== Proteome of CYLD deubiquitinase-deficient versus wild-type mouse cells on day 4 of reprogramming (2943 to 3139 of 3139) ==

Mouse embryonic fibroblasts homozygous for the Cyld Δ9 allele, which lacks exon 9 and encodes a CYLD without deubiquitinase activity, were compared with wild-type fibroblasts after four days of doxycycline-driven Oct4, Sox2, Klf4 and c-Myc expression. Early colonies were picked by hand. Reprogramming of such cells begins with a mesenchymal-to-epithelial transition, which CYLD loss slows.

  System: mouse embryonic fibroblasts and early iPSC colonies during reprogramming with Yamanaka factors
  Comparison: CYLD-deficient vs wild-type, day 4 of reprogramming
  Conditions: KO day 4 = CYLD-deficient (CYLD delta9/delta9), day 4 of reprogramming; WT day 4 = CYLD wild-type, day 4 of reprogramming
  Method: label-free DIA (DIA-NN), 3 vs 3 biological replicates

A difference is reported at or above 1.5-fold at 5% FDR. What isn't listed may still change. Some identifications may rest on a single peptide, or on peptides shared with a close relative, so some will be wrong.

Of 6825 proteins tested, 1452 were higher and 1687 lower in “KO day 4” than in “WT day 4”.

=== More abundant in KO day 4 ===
  Aldh18a1	1.5x
  Coq5	1.5x
  Rad1	1.5x

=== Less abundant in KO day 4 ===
  Ctif	1.6x
  Ranbp9	1.6x
  Mlx	1.6x
  Traf7	1.6x
  Rbm12	1.6x
  Dnaja4	1.6x
  Samd4a	1.6x
  Fen1	1.6x
  Dmtn	1.6x
  Crym	1.6x
  Trip10	1.6x
  Anxa6	1.6x
  Mapk13	1.6x
  Ctsh	1.6x
  Abraxas2	1.6x
  Actr10	1.6x
  Cdkn1a	1.6x
  Ube2o	1.6x
  Gnpnat1	1.6x
  Dnajc2	1.6x
  Abce1	1.6x
  Adk	1.6x
  Uprt	1.6x
  Ap1g1	1.6x
  Eif4enif1	1.6x
  Arhgap1	1.6x
  Impact	1.6x
  Wdr77	1.6x
  Gtf2f1	1.6x
  Nedd4	1.6x
  Dera	1.6x
  Helz	1.6x
  Vps35	1.6x
  Xrcc4	1.6x
  Heatr5a	1.6x
  Plpbp	1.6x
  Ttc9c	1.6x
  Rap1gds1	1.6x
  Smap2	1.6x
  Ehd1	1.6x
  Guk1	1.6x
  Raf1	1.6x
  Tgs1	1.6x
  Ccdc6	1.6x
  Ccdc9	1.6x
  Vcpip1	1.6x
  Cbfb	1.6x
  Ercc4	1.6x
  Lasp1	1.6x
  Riok2	1.6x
  Pus7	1.6x
  Ccnd1	1.6x
  Man2c1	1.6x
  Crot	1.6x
  Vps33b	1.6x
  Msto1	1.6x
  Grhpr	1.6x
  Lancl1	1.6x
  Dnm2	1.6x
  Ipo11	1.6x
  Tsen34	1.6x
  Echdc1	1.6x
  Ube2e1/Ube2e3/Ube2e2	1.6x
  Prpf38b	1.6x
  Urod	1.6x
  Vps51	1.6x
  Spats2	1.6x
  Ppip5k2	1.6x
  Rps6ka3	1.6x
  Ube2q1	1.6x
  Elac2	1.6x
  Gmps	1.6x
  Cdc42bpb	1.5x
  Rapgef2	1.5x
  Prmt9	1.5x
  Pola1	1.5x
  Arhgef7	1.5x
  Plekha1	1.5x
  Hdlbp	1.5x
  Ddi2	1.5x
  Rtf1	1.5x
  Kdm3b	1.5x
  Klc2/Klc4	1.5x
  Skic2	1.5x
  Osgep	1.5x
  Ddx6	1.5x
  Kiaa1671	1.5x
  Elob	1.5x
  Huwe1	1.5x
  Bud23	1.5x
  Limk2	1.5x
  Akap12	1.5x
  Ppp4r2	1.5x
  Eif2s3x/Eif2s3y	1.5x
  Ehd2	1.5x
  Bltp3b	1.5x
  Agl	1.5x
  Htt	1.5x
  Jpt2	1.5x
  Rps6ka1/Rps6ka3	1.5x
  Sh3d19	1.5x
  Brap	1.5x
  Larp1	1.5x
  Nit1	1.5x
  Hook2	1.5x
  Cspp1	1.5x
  Strn3	1.5x
  Cald1	1.5x
  Myh11/Myh9	1.5x
  Cdc42bpa	1.5x
  Fhip2a	1.5x
  Pik3c3	1.5x
  Tbcd	1.5x
  Anxa7	1.5x
  Zc3h4	1.5x
  Ankrd13a	1.5x
  Rtf2	1.5x
  Hsf1	1.5x
  Cct6a/Cct6b	1.5x
  Pfkfb3	1.5x
  Zc3h7b	1.5x
  Plcd1	1.5x
  Strap	1.5x
  Abi2/Abi1	1.5x
  Gan	1.5x
  Ralbp1	1.5x
  Smg6	1.5x
  Nat9	1.5x
  Aspscr1	1.5x
  Ripk1	1.5x
  Ddx19a	1.5x
  Gdap2	1.5x
  Mlkl	1.5x
  Arpc5l	1.5x
  Dock1	1.5x
  Ascc2	1.5x
  Eapp	1.5x
  Phgdh	1.5x
  Atp6v1a	1.5x
  Cdk6	1.5x
  Slc4a1ap	1.5x
  Trio	1.5x
  Mat2b	1.5x
  Ube2r2/Cdc34	1.5x
  Usp14	1.5x
  Uevld	1.5x
  Nif3l1	1.5x
  Eif4e2	1.5x
  Pias2	1.5x
  Tcp1	1.5x
  Tspo	1.5x
  Xylb	1.5x
  L3hypdh	1.5x
  Samhd1	1.5x
  Txlna	1.5x
  Map1b	1.5x
  Nudt4	1.5x
  Cdc42ep1	1.5x
  Dym	1.5x
  Vps29	1.5x
  Ak5	1.5x
  Dus3l	1.5x
  Mypn/Palld	1.5x
  Suox	1.5x
  R3hdm2	1.5x
  Naa16	1.5x
  Arpc1b	1.5x
  Ptbp2	1.5x
  Herc1	1.5x
  Gtf2e2	1.5x
  Rrm2	1.5x
  Copa	1.5x
  Coro1c	1.5x
  Capns1	1.5x
  Gemin6	1.5x
  Lap3	1.5x
  Gak	1.5x
  Bag5	1.5x
  Synj1	1.5x
  Myl12b	1.5x
  Rab3il1	1.5x
  Cyfip1	1.5x
  Slain2	1.5x
  Trim33	1.5x
  Kmt2d	1.5x
  Pi4kb	1.5x
  Arpc3	1.5x
  Sec31a	1.5x
  Hectd1	1.5x
  Pla2g4a	1.5x
  Tpd52l2	1.5x
  Rlig1	1.5x
  Naa35	1.5x
  Cdc42	1.5x